# MELK, Maternal embryonic leucine zipper kinase, Homo sapiens

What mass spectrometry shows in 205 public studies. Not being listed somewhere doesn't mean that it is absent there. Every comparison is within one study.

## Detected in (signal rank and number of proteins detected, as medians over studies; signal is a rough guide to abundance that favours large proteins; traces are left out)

- COR-L24 cells	#810 of 8500 (1 study)
- K029A cells	#2300 of 6600 (1 study)
- KM12L4a cells	#2200 of 5600 (1 study)
- BT-549 cells	#2600 of 7500 (1 study)
- OCI-Ly1 cells	#2700 of 7900 (1 study)
- LM2 cells	#2700 of 7400 (1 study)
- LS1034 cells	#3000 of 7900 (1 study)
- 1321N1 cells	#3900 of 11000 (1 study)
- HLE-B3 cells	#2600 of 4600 (1 study)
- GAMG cells	#3300 of 7000 (2 studies, 2500 to 4200)
- KM12 cells	#3400 of 6700 (1 study)
- RKO cells	#3300 of 6100 (2 studies, 1900 to 4600)
- Flp-In T-REx 293 cells	#3800 of 8300 (1 study)
- HCCLM3 cells	#3300 of 5800 (1 study)
- induced pluripotent stem cells	#3800 of 7800 (9 studies, middle half 3700 to 4400)
- SNU-C5 cells (Homo sapiens with Escherichia coli)	#4100 of 9100 (1 study)
- MDA-MB-468 cells	#4000 of 8800 (2 studies, 3400 to 4700)
- giant cell tumor of bone cells	#3600 of 7000 (1 study)
- Jurkat cells	#3500 of 6700 (2 studies, 3200 to 3800)
- NCI-H660 cells	#4200 of 9500 (1 study)
- HAP1 cells	#3700 of 7200 (7 studies, 2400 to 5000)
- SNU-C5 cells	#3900 of 8000 (1 study)
- MDA-MB-231 cells	#3700 of 7100 (8 studies, middle half 3600 to 4800)
- UM-UC-3 cells	#3200 of 5200 (1 study)
- SH-SY5Y cells	#4300 of 9400 (3 studies, 4000 to 5000)
- SK-MEL-28 cells	#4700 of 11000 (1 study)
- H9 embryonic stem cells	#3100 of 4600 (1 study)
- HEK293T cells	#4000 of 7700 (10 studies, middle half 3000 to 4700)
- U2OS cells	#4000 of 7700 (6 studies, 2100 to 6400)
- HUVEC-CS cells	#3500 of 5900 (1 study)
- bone marrow mesenchymal stromal cells	#3500 of 5800 (1 study)
- synovial fibroblasts	#3600 of 6000 (1 study)
- embryonic stem cells	#4200 of 8100 (4 studies, 2900 to 4400)
- osteosarcoma cells	#3900 of 7100 (1 study)
- NT2-D1 cells	#3300 of 4800 (1 study)
- SUM159PT cells	#4000 of 7200 (1 study)
- trophectoderm-like cells	#4400 of 8600 (1 study)
- D283 Med cells	#4600 of 9600 (1 study)
- Ishikawa cells	#3900 of 6800 (1 study)
- HCT116 cells	#4300 of 8300 (6 studies, 3700 to 4800)
- SKOV3-IP1 cells	#3800 of 6300 (1 study)
- HCT-15 cells	#3500 of 5400 (1 study)
- Huh7 cells	#4800 of 9800 (3 studies, 3700 to 4900)
- A673 cells	#3800 of 6300 (1 study)
- MFM223 and MDA-MB-231 cells	#4100 of 6900 (1 study)
- T-ALL cells	#4200 of 7500 (1 study)
- KBM-7 cells	#4300 of 7500 (1 study)
- BT-20 cells	#4400 of 8100 (1 study)
- stem cell-derived cerebral organoids	#3700 of 5600 (1 study)
- HepG2 cells	#4500 of 8200 (1 study)
- OV81.2 cells	#4200 of 7200 (1 study)
- embryoid bodies	#4300 of 7200 (1 study)
- Panc-1 cells	#4100 of 6600 (5 studies, 2300 to 4900)
- colorectal cancer organoids	#4100 of 6400 (1 study)
- MIA PaCa-2 cells	#4100 of 6500 (2 studies, 4000 to 4300)
- HaCaT cells (Homo sapiens with Human alphaherpesvirus 1)	#3900 of 5800 (1 study)
- LS180 cells	#5400 of 11000 (1 study)
- HEK293 cells	#4500 of 7400 (12 studies, middle half 3400 to 5200)
- DAOY cells	#4400 of 7000 (1 study)
- glioma stem cells	#4900 of 8500 (2 studies, 3600 to 6100)
- A375 cells	#5000 of 9000 (1 study)
- hTERT RPE-1 cells	#4500 of 7100 (3 studies, 1200 to 5300)
- OVCAR-3 cells	#5000 of 8700 (2 studies, 4200 to 5700)
- MEL202 R625G-DEG cells	#4800 of 7900 (1 study)
- H441 cells	#4700 of 7700 (2 studies, 4500 to 4900)
- HaCaT cells	#4500 of 7100 (2 studies, 3800 to 5200)
- urothelial cells (Homo sapiens with BK polyomavirus)	#4700 of 7500 (1 study)
- 22Rv1 cells	#4600 of 7300 (1 study)
- KYSE-270 cells	#4900 of 8300 (1 study)
- renal proximal tubular epithelial cells (Homo sapiens with BK polyomavirus)	#4700 of 7500 (1 study)
- BE(2)-C cells	#4700 of 7400 (1 study)
- HMC3 cells	#4900 of 8100 (2 studies, 4600 to 5100)
- H1299 cells	#4700 of 7500 (2 studies, 4700 to 4800)
- SEM cells	#4900 of 8100 (1 study)
- fibroblasts	#4800 of 7600 (1 study)
- OV231 cells	#4600 of 7200 (1 study)
- renal proximal tubular epithelial cells	#4800 of 7500 (1 study)
- RC-K8 cells	#4900 of 7800 (1 study)
- MelJuSo cells	#4500 of 6700 (1 study)
- A549 cells	#4700 of 7400 (5 studies, 3400 to 5400)
- cultured breast cell line	#4600 of 6900 (1 study)
- CD4+ T cells	#4900 of 7700 (2 studies, 4500 to 5200)
- KM12C cells	#4500 of 6800 (1 study)
- K562 cells	#4900 of 7900 (6 studies, 2500 to 5500)
- NALM-6 cells	#5000 of 8100 (1 study)
- KM12SM cells	#4500 of 6700 (1 study)
- urothelial cells	#4800 of 7500 (1 study)
- bone marrow mesenchymal stem cells	#4700 of 7100 (1 study)
- SW480 cells	#5100 of 8500 (3 studies, 4000 to 5300)
- IMR-90 cells	#5300 of 8800 (1 study)
- Huh7 cells (Homo sapiens with Severe acute respiratory syndrome coronavirus 2)	#4900 of 7600 (1 study)
- cancer cell lines	#4800 of 7300 (1 study)
- LNCaP cells	#5300 of 8800 (1 study)
- T-REx-293 cells	#5400 of 8900 (1 study)
- MM.1S cells	#5200 of 8300 (1 study)
- 293T cells	#5100 of 7600 (1 study)
- 293T cells (Homo sapiens with Severe acute respiratory syndrome coronavirus 2)	#5100 of 7600 (1 study)
- lymphoma cell lines	#5600 of 9100 (1 study)
- A-498 cells	#5100 of 7400 (1 study)
- foreskin fibroblasts	#5700 of 9000 (1 study)
- induced neurons	#5300 of 7600 (1 study)
- SK-N-BE(2) cells	#5300 of 7600 (1 study)
- MD55A3 cells	#5400 of 7700 (1 study)
- cultured cancer cells	#5600 of 8300 (1 study)
- PC-3 cells	#5900 of 9000 (1 study)
- DLD-1 cells	#6100 of 9300 (2 studies, 5700 to 6500)
- JJN-3 cells	#5900 of 8400 (1 study)
- iPSC-derived cardiomyocytes	#6800 of 11000 (1 study)
- prostate cancer cells	#6500 of 9600 (1 study)
- Merkel cell carcinoma xenograft tumor (Homo sapiens with Mus musculus)	#7000 of 11000 (1 study)

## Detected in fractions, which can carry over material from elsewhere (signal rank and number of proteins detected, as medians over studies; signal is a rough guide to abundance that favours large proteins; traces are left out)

- H1299 cells, nuclear inclusions	#1000 of 3300 (1 study)

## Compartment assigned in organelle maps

- nucleus (UniProt gives cell membrane)	U2OS cells, HEK293 cells
- cytosol (UniProt gives cell membrane)	NCI-H2009 cells
- cytosol, including cytoskeleton (UniProt gives cell membrane)	NCI-H322 cells

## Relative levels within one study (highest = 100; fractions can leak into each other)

- HCC70 cells 100, BT-549 cells 66, HCC1954 cells 56, HCC1187 cells 55, down to MCF7 cells 41
- embryonic stem cells 100, embryoid bodies 73, foreskin fibroblasts 52
- PANC-1 cells 100, MIA PaCa-2 cells 29, SW1990 cells 14, HPAC cells 13, down to Panc 10.05 cells 10
- K562 cells 100, U2OS cells 94, GAMG cells 88, HEK293 cells 48, down to LNCaP cells 6

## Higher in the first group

- BRAF-inhibitor-resistant A375R vs parental A375, both DMSO-treated [BRAF-inhibitor-resistant human A375R melanoma cells selected with PLX4032 vs human A375 melanoma cells]: 2.3x (n=4)
- EBV infection (2 days) vs uninfected [primary B cells isolated from human peripheral blood and cultured]: 1.7x (n=3)
- EBV infection (4 days) vs uninfected [primary B cells isolated from human peripheral blood and cultured]: 4.3x (n=3)
- EBV infection (7 days) vs uninfected [primary B cells isolated from human peripheral blood and cultured]: 3.3x (n=3)
- EBV infection (14 days) vs uninfected [primary B cells isolated from human peripheral blood and cultured]: 4.9x (n=3)
- EBV infection (28 days) vs uninfected [primary B cells isolated from human peripheral blood and cultured]: 5x (n=3)
- 6 h (S phase) vs 0 h after release from palbociclib arrest [human hTERT-RPE-1 cells synchronised with palbociclib]: 1.6x (n=2)
- 10 h (G2) vs 0 h after release from palbociclib arrest [human hTERT-RPE-1 cells synchronised with palbociclib]: 2.3x (n=2)
- 15 h (M/early G1) vs 0 h after release from palbociclib arrest [human hTERT-RPE-1 cells synchronised with palbociclib]: 2.4x (n=2)
- iPSC 201B7 vs parental dermal fibroblasts [human induced pluripotent stem cells 201B7 vs human dermal fibroblasts HDF1388 in culture]: 2.6x (n=3)
- passage 0 vs day 17 of differentiation [human induced pluripotent stem cells differentiated into keratinocytes in culture]: 2.4x (n=5)
- pitavastatin plus GGPP vs pitavastatin alone, in BRAF-inhibitor resistant cells [human K029A melanoma cells]: 1.6x (n=3)
- squamous cell carcinoma vs adenocarcinoma [early-stage non-small cell lung cancer tumours]: 1.4x (n=32)
- large cell carcinoma vs adenocarcinoma [early-stage non-small cell lung cancer tumours]: 1.5x (n=22)
- large cell neuroendocrine carcinoma vs adenocarcinoma [early-stage non-small cell lung cancer tumours]: 2.2x (n=10)
- co-culture with neural progenitor cells vs spheroids alone [human MCF-7 breast cancer cells FACS-sorted from 3D spheroids]: 2.3x (n=4)
- radioresistant vs parental (radiosensitive) [human MDA-MB-231 triple-negative breast cancer cells]: 1.7x (n=3)
- chemotherapy vs DMSO [human SW620 colorectal adenocarcinoma cells expressing HLA-A*03:01]: 1.8x (n=3)

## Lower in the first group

- 6 Gy irradiation (48 h) vs untreated, in PBRM1 knockout cells [human 1BR3-hTERT immortalized fibroblasts]: 2.9x (n=2)
- CR-1-31-B (10 nM, 36 h) vs DMSO [BRAF-inhibitor-resistant human A375R melanoma cells selected with PLX4032]: 1.8x (n=4)
- gefitinib (48 h) vs untreated, both with control siRNA [human A431 epidermoid carcinoma cells]: 1.4x (n=3)
- cisplatin vs dimethylformamide vehicle [human A549 lung carcinoma cells]: 1.7x (n=5)
- LPS (24 h) vs untreated [differentiated polarized monolayers of human ARPE-19 cells]: 1.7x (n=3)
- cortical organoids (IDMA medium) vs undifferentiated iPSCs [10-week cortical organoids differentiated from human induced pluripotent stem cells vs human induced pluripotent stem cells (UCLiOO017-A-1 line)]: quantified only in iPSC (n=3)
- covalent PIN1 inhibitor CL41 vs DMSO [cultured human cells]: 1.8x (n=2)
- covalent PIN1 inhibitor CL71 vs DMSO [cultured human cells]: 1.5x (n=2)
- Torin plus ATR inhibitor vs Torin alone [cultured human cells (FamC set)]: 1.4x (n=4)
- Torin plus ATR inhibitor vs Torin alone [cultured human cells (FamB set)]: 1.6x (n=4)
- FBL knockdown vs scrambled control, 96 h [cultured human cells]: 1.4x (n=3)
- GC7 vs untreated [human DU145 prostate cancer cells]: 1.8x (n=3)
- embryoid body differentiation vs undifferentiated stem cells [embryoid bodies differentiated from human H9 embryonic stem cells vs human H9 embryonic stem cells]: 1.4x (n=3)
- 5 µM FRB44 vs untreated [patient-derived GNS166 glioma stem cells cultured as adherent neural stem cell cultures]: 2x (n=4)
- 5 µM FRB56 vs untreated [patient-derived GNS166 glioma stem cells cultured as adherent neural stem cell cultures]: 2.1x (n=4)
- NUP58 hypomorphic mutant clones vs empty vector control, both early passage [human HAP1 cells]: 1.3x (n=3)
- auxin-induced UPF1 depletion (15 h) vs DMSO [human HCT116 cells with auxin-inducible degron-tagged UPF1]: 1.8x (n=5)
- auxin-induced UPF1 depletion (18 h) vs DMSO [human HCT116 cells with auxin-inducible degron-tagged UPF1]: 2.3x (n=5)
- auxin-induced UPF1 depletion (24 h) vs DMSO [human HCT116 cells with auxin-inducible degron-tagged UPF1]: 2.7x (n=4)
- BI03058451 (1 µM, 24 h) vs DMSO [human HEK293 cells]: 1.9x (n=3)
- cycloheximide (100 µg/ml, 24 h) vs DMSO [human HEK293 cells]: 1.7x (n=3)
- CC-885 (1 µM, 24 h) vs DMSO [human HEK293 cells]: 1.7x (n=3)
- hypoxia (1% O2, 1 week) vs normoxia (21% O2) [human HEK293 wild-type cells]: 1.7x (n=3)
- cPDS vs untreated [human HEK293T cells]: 2.2x (n=5)
- Torin2 (24 h) vs DMSO [human HMC3 microglial cells]: 2.4x (n=3)
- PHD2 and GSTP1 double knockout vs control [human HT29 colorectal cancer cells]: 2.5x (n=3)
- Inflachromene (5 days) vs untreated [proliferative early-passage human IMR90 lung fibroblasts]: quantified only in untreated (n=3)
- DMAG-17 (3 days) vs untreated [proliferative early-passage human IMR90 lung fibroblasts]: quantified only in untreated (n=3)
- serum starvation (0.01% FBS, 1 day) vs complete medium [proliferative early-passage human IMR90 lung fibroblasts]: quantified only in untreated (n=3)
- replicative senescence vs proliferative cells [human IMR90 lung fibroblasts]: 2x (n=4)
- induced hepatocytes vs iPSCs, both control [induced hepatocytes differentiated from human iPSCs in culture vs human induced pluripotent stem cells]: quantified only in iPSC control (n=5)
- Ngn2-induced neurons (18 days) vs hiPSCs [human hiPSC-derived Ngn2-induced neurons vs human hiPSCs]: 28x (n=2)
- day 4 vs day 0 of neuronal differentiation [H9 human embryonic stem cells differentiating into induced neurons by NGN2 induction]: 1.9x (n=2)
- day 6 vs day 0 of neuronal differentiation [H9 human embryonic stem cells differentiating into induced neurons by NGN2 induction]: 2.5x (n=2)
- day 8 vs day 0 of neuronal differentiation [H9 human embryonic stem cells differentiating into induced neurons by NGN2 induction]: 3.3x (n=2)
- day 10 vs day 0 of neuronal differentiation [H9 human embryonic stem cells differentiating into induced neurons by NGN2 induction]: 3.8x (n=2)
- day 12 vs day 0 of neuronal differentiation [H9 human embryonic stem cells differentiating into induced neurons by NGN2 induction]: 3.9x (n=2)
- day 7 of neuronal induction vs undifferentiated iPSCs [human iPSC-derived cells carrying doxycycline-inducible NGN2, cultured feeder-free]: 1.8x (n=3)
- day 14 of neuronal induction vs undifferentiated iPSCs [human iPSC-derived cells carrying doxycycline-inducible NGN2, cultured feeder-free]: 3x (n=3)
- day 60 vs day 5 of maturation, wild type [human iPSC-derived cardiomyocytes]: 9.3x (n=3)
- day 17 of differentiation vs day 0 [human induced pluripotent stem cells differentiated into keratinocytes in culture]: 3.7x (n=5)
- day 3 of neuronal differentiation vs undifferentiated iPSCs [human KOLF2.1J iPSCs differentiated into neurons in culture]: 2.2x (n=5)
- day 28 of neuronal differentiation vs undifferentiated iPSCs [human KOLF2.1J iPSCs differentiated into neurons in culture]: 4.7x (n=5)
- day 5 vs day 0 of doxycycline-induced NGN3 differentiation [human NGN3-inducible iPSC-derived neurons (NGN3m line) differentiated in culture]: quantified only in Day 0 (n=3)
- day 7 of differentiation vs day 0 iPSCs [human Ff-I01 iPSCs differentiated into hepatocyte-like cells in 2D culture]: 2.5x (n=3)
- day 9 of differentiation vs day 0 iPSCs [human Ff-I01 iPSCs differentiated into hepatocyte-like cells in 2D culture]: 2.2x (n=3)
- day 11 of differentiation vs day 0 iPSCs [human Ff-I01 iPSCs differentiated into hepatocyte-like cells in 2D culture]: 3.6x (n=3)
- day 13 of differentiation vs day 0 iPSCs [human Ff-I01 iPSCs differentiated into hepatocyte-like cells in 2D culture]: 6.2x (n=3); this study has 2 more such comparisons
- apical-out suspension culture vs Matrigel culture, both in differentiation medium for 6 days [human jejunal enteroids derived from adult stem cells]: quantified only in Matrigel enteroids (n=4)
- pitavastatin (24 h) vs DMSO, in BRAF-inhibitor resistant cells [human K029A melanoma cells]: 1.7x (n=3)
- chronic BRAF-inhibitor resistant vs parental, both DMSO-treated [human K029A melanoma cells]: 1.7x (n=3)
- pitavastatin (24 h) vs DMSO, in LacZ-expressing cells [chronically BRAF-inhibitor adapted human K029A melanoma cells]: 1.4x (n=3)
- ATP6V1E1 knockdown vs non-targeting control [lysosomes isolated by Lyso-IP from human K562 CRISPRi cells (total lysosomal extract)]: 1.9x (n=3)
- differentiation day 1 (24 h) vs proliferating myoblasts (day -1) [immortalized human KM155C25 skeletal muscle satellite cells]: 1.9x (n=3)
- differentiation day 2 (48 h) vs proliferating myoblasts (day -1) [immortalized human KM155C25 skeletal muscle satellite cells]: 2.1x (n=3)
- differentiation day 3 (72 h) vs proliferating myoblasts (day -1) [immortalized human KM155C25 skeletal muscle satellite cells]: 2.3x (n=3)
- differentiation day 4 (96 h) vs proliferating myoblasts (day -1) [immortalized human KM155C25 skeletal muscle satellite cells]: 2.5x (n=3)
- compound T (48 h) vs DMSO [human LNCaP cells]: quantified only in LNCaP DMSO (n=3)
- tamoxifen-resistant (TAMR) vs parental, both serum-starved and unstimulated [human MCF7 breast cancer cells]: quantified only in parental 0 min (n=3)
- CD44 siRNA knockdown vs control [human MDA-MB-231 breast cancer cells]: 1.3x (n=3)
- palbociclib (7 days) vs DMSO, in serum-containing medium [human MDA-MB-231 breast cancer cells]: 1.3x (n=2)
- palbociclib (7 days) vs DMSO, serum-free medium for the last 24 h [human MDA-MB-231 breast cancer cells]: 1.5x (n=3)
- wild-type FLI1 overexpression vs empty vector [human MEG-01 megakaryoblastic cells]: 1.5x (n=4)
- palbociclib (24 h) vs DMSO [human MM.1S multiple myeloma cells]: 2.3x (n=2)
- YKL-06-102 (24 h) vs DMSO [human MM.1S multiple myeloma cells]: 2x (n=2)
- E14 (1 µM, 18 h) vs DMSO [human MM.1S multiple myeloma cells]: 2.7x (n=4)
- IFN-γ (48 h) vs no IFN-γ, both with negative control siRNA [human NCI-H1944 lung adenocarcinoma cells]: 1.3x (n=3)
- IFN-γ (48 h) vs no IFN-γ, both with PTP4A1 siRNA [human NCI-H1944 lung adenocarcinoma cells]: 1.5x (n=3)
- compound T (48 h) vs DMSO [human NCI-H660 cells]: 1.9x (n=3)
- doxycycline-induced CDS2 knockout vs DMSO vehicle [human OMM2.5 uveal melanoma cells expressing Cas9 with a doxycycline-inducible CDS2 sgRNA]: 3.1x (n=3)
- 3 nM carfilzomib (16 h) vs DMSO [human OPM2 multiple myeloma cells]: 2.7x (n=3)
- RMC-7977 (24 h) vs DMSO [human PANC-1 pancreatic cancer cells]: 1.9x (n=3)
- 5 uM brequinar (7 days) vs DMSO [human PaTu-8902 pancreatic cancer cells]: 1.6x (n=3)
- 5 uM brequinar (24 h) vs DMSO [human PaTu-8988T pancreatic cancer cells]: 2.2x (n=3)
- compound T (48 h) vs DMSO [human PC3 cells]: quantified only in PC3 DMSO (n=3)
- differentiation for 10 days vs undifferentiated, wild type [human SH-SY5Y neuroblastoma cells]: 3.9x (n=3)
- hypoxia vs normoxia, both at pH 6.4 [human SW1222 colorectal cancer cells]: 3.9x (n=3)
- acidic pH 6.4 vs pH 7.4, both in hypoxia [human SW1222 colorectal cancer cells]: 3x (n=3)
- SW620 vs SW480 cells [human SW620 colorectal adenocarcinoma cells vs human SW480 colorectal adenocarcinoma cells]: 1.3x (n=3)

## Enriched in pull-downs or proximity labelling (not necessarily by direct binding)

- RPAP3 BioID vs EGFP BioID, with FBS [streptavidin pull-downs of BioID-labelled proteins from human Flp-In T-REx 293 cells]: quantified only in RPAP3 FBS (n=3)
- ADAR1 p110 wild-type bait vs GFP control bait, no interferon [tagged-bait pull-downs from human Flp-In T-REx 293 cells]: quantified only in p110 WT untreated (n=3)
- HA-miniTurboID-DPP9 pull-down vs DPP9 knockout cells without bait [streptavidin pull-downs of biotinylated proteins from human HEK293 DPP9 knockout Flp-In T-REx cells]: quantified only in mTB-DPP9 bait (n=3)
- FLAG-USP19 pull-down vs FLAG-MXRA8 pull-down [anti-FLAG pull-downs from human HEK293T cells]: 2.5x (n=4)
- TurboID-TRIM52 pull-down vs TurboID-EGFP pull-down, both with epoxomicin [streptavidin pull-downs of biotinylated proteins from human RKO cells expressing TurboID-TRIM52 vs streptavidin pull-downs of biotinylated proteins from human RKO cells expressing TurboID-EGFP]: 3.8x (n=3)

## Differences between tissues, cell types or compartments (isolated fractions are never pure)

- foreskin fibroblasts vs H9 embryonic stem cells [Homo sapiens]: 1.9x lower (n=3)
- foreskin fibroblasts vs HS980 embryonic stem cells [Homo sapiens]: 1.3x lower (n=3)
- immortalized HCMEC/D3 cells vs primary HBMVEC [Homo sapiens]: 7x higher (n=3)
- HT-29 cells vs iPSCs [Homo sapiens]: 2x lower (n=3)
- RKO cells vs iPSCs [Homo sapiens]: 1.5x lower (n=3)

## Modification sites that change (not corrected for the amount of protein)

- S336 phosphorylation (Q14680): 10% serum (10 min) vs untreated [human cardiac myocytes (HCM) in culture]: 4.2x higher (n=4)
- S336 phosphorylation (Q14680): 10% serum (10 min) vs untreated [human DLD-1 cells]: 4.4x higher (n=4)
- S336 phosphorylation (Q14680): 10% serum (10 min) vs untreated [human HaCaT cells]: 65x higher (n=4)
- S336 phosphorylation (Q14680): 10% serum (10 min) vs untreated [human ML-1 cells]: 5.8x higher (n=4)
- S336 phosphorylation (Q14680): okadaic acid vs untreated [human retinal pigment epithelial cells]: 2.3x higher (n=3)
- S338 phosphorylation (Q14680): 30 min anti-IgM stimulation vs unstimulated, both with DMSO solvent [human BL-2 Burkitt lymphoma cells]: 1.7x higher (n=2)
- S356 phosphorylation (Q14680): 30 min anti-IgM stimulation vs unstimulated, both with DMSO solvent [human BL-2 Burkitt lymphoma cells]: 1.8x lower (n=2)
- S356 phosphorylation (Q14680): 10% serum (10 min) vs untreated [human cardiac myocytes (HCM) in culture]: 1.8x lower (n=4)
- S356 phosphorylation (Q14680): MRTX1257 (24 h) vs DMSO [human MIA PaCa-2 pancreatic cancer cells]: 1.4x lower (n=4)
- S356 phosphorylation (Q14680): brigatinib (2.5 µM, 24 h) vs untreated [human OVCAR-8 ovarian cancer cells]: 2x lower (n=3)
- S356 phosphorylation (Q14680): vvDD-IL2 vaccinia virus infection vs mock [human PANC-1 pancreatic carcinoma cells]: 1.6x lower (n=4)
- S356 phosphorylation (Q14680): USP7 inhibitor (4 h) vs untreated [human retinal pigment epithelial cells]: 1.4x higher (n=2)
- S356 phosphorylation (Q14680): okadaic acid vs untreated [human retinal pigment epithelial cells]: 1.3x higher (n=3)
- S356 phosphorylation (Q14680): 4 days vs 0 min of differentiation [human pluripotent stem cells differentiating into cerebral organoids]: 1.5x lower (n=4)
- S356 phosphorylation (Q14680): 8 days vs 0 min of differentiation [human pluripotent stem cells differentiating into cerebral organoids]: 1.8x lower (n=4)
- S356 phosphorylation (Q14680): MRTX1257 (24 h) vs DMSO [human SW837 colorectal cancer cells]: 1.3x lower (n=4)
- S356 phosphorylation (Q14680): MRTX1257 (72 h) vs DMSO [human SW837 colorectal cancer cells]: 1.7x lower (n=4)
- S498 phosphorylation (Q14680): 4 days vs 0 min of differentiation [human pluripotent stem cells differentiating into cerebral organoids]: 2.1x lower (n=4)
- S498 phosphorylation (Q14680): 8 days vs 0 min of differentiation [human pluripotent stem cells differentiating into cerebral organoids]: 2.1x lower (n=4)
- S498 phosphorylation (Q14680): LB-100 (4 µM, 12 h) vs untreated [human SW-480 colorectal adenocarcinoma cells]: 2x higher (n=4)
- S505 phosphorylation (Q14680): orthochromatic stage vs polychromatophilic stage [FACS-sorted erythroid cells from in vitro differentiation of human CD34+ hematopoietic stem and progenitor cells]: 2.2x lower (n=4)
- S505 phosphorylation (Q14680): MRTX1257 (24 h) vs DMSO [human NCI-H358 lung cancer cells]: 1.3x lower (n=4)
- S505 phosphorylation (Q14680): DYRK1B-SFB overexpression (doxycycline, 36 h) vs DYRK1B control line [human RPE1 epithelial cells]: 2.3x lower (n=2)
- S505 phosphorylation (Q14680): DYRK1A(WT)-SFB overexpression vs parental [human RPE-1 retinal pigment epithelial cells]: 2.2x lower (n=4)
- S505 phosphorylation (Q14680): kinase-dead DYRK1A(K188R)-SFB vs wild-type DYRK1A-SFB overexpression [human RPE-1 retinal pigment epithelial cells]: 2.7x higher (n=4)
- S505 phosphorylation (Q14680): 4 days vs 0 min of differentiation [human pluripotent stem cells differentiating into cerebral organoids]: 1.6x lower (n=4)
- S505 phosphorylation (Q14680): 8 days vs 0 min of differentiation [human pluripotent stem cells differentiating into cerebral organoids]: 1.9x lower (n=4)
- S505 phosphorylation (Q14680): LB-100 (4 µM, 12 h) vs untreated [human SW-480 colorectal adenocarcinoma cells]: 2.4x lower (n=4)
- S529 phosphorylation (Q14680): hypoxia and glucose deprivation vs normoxia and glucose-replete [human 5637 bladder cancer cells]: 2.5x lower (n=3)
- S529 phosphorylation (Q14680): 30 min anti-IgM stimulation vs unstimulated, both with DMSO solvent [human BL-2 Burkitt lymphoma cells]: 1.3x lower (n=2)
- S529 phosphorylation (Q14680): MRTX1257 (24 h) vs DMSO [human NCI-H358 lung cancer cells]: 1.5x lower (n=4)
- S529 phosphorylation (Q14680): PIM3 overexpression vs control [human liver cancer cells]: 1.9x higher (n=3)
- S529 phosphorylation (Q14680): MRTX1257 (24 h) vs DMSO [human MIA PaCa-2 pancreatic cancer cells]: 1.5x lower (n=4)
- S529 phosphorylation (Q14680): brigatinib (2.5 µM, 24 h) vs untreated [human OVCAR-8 ovarian cancer cells]: 1.5x lower (n=3)
- S529 phosphorylation (Q14680): 4 days vs 0 min of differentiation [human pluripotent stem cells differentiating into cerebral organoids]: 1.8x lower (n=4)
- S529 phosphorylation (Q14680): 8 days vs 0 min of differentiation [human pluripotent stem cells differentiating into cerebral organoids]: 2.5x lower (n=4)
- S529 phosphorylation (Q14680): LB-100 (4 µM, 12 h) vs untreated [human SW-480 colorectal adenocarcinoma cells]: 1.8x lower (n=4)
- S529 phosphorylation (Q14680): MRTX1257 (72 h) vs DMSO [human SW837 colorectal cancer cells]: 4x lower (n=4)
- T409 phosphorylation (Q14680): 30 min anti-IgM stimulation vs unstimulated, both with DMSO solvent [human BL-2 Burkitt lymphoma cells]: 1.4x lower (n=2)
- T428 phosphorylation (Q14680): bFGF (50 ng/ml, 5 min) vs PBS, both with DMSO pretreatment [human D425 medulloblastoma cells]: 2.4x higher (n=3)
- T428 phosphorylation (Q14680): bFGF (50 ng/ml, 5 min) vs PBS, both with Prostetin pretreatment [human D425 medulloblastoma cells]: 2.3x higher (n=3)
- T446 phosphorylation (Q14680): 30 min anti-IgM stimulation vs unstimulated, both with DMSO solvent [human BL-2 Burkitt lymphoma cells]: 2.8x lower (n=2)
- T446 phosphorylation (Q14680): vvDD-IL2 vaccinia virus infection vs mock [human PANC-1 pancreatic carcinoma cells]: 1.5x lower (n=4)
- T460 phosphorylation (Q14680): 10 µM ALGERNON (72 h) vs untreated [human U251 glioblastoma cells]: 2.2x higher (n=4)
- T478 phosphorylation (Q14680): 30 min anti-IgM stimulation vs unstimulated, both with DMSO solvent [human BL-2 Burkitt lymphoma cells]: 2.8x lower (n=2)
- T478 phosphorylation (Q14680): LB-100 (4 µM, 12 h) vs untreated [human SW-480 colorectal adenocarcinoma cells]: 3.5x higher (n=4)
- Y427 phosphotyrosine (Q14680): pirtobrutinib vs DMSO in wild-type BTK cells [human TMD8 lymphoma cells expressing BTK]: 1.5x lower (n=2)
- Y427 phosphotyrosine (Q14680): pirtobrutinib vs DMSO in BTK L528W cells [human TMD8 lymphoma cells expressing BTK]: 1.4x lower (n=3)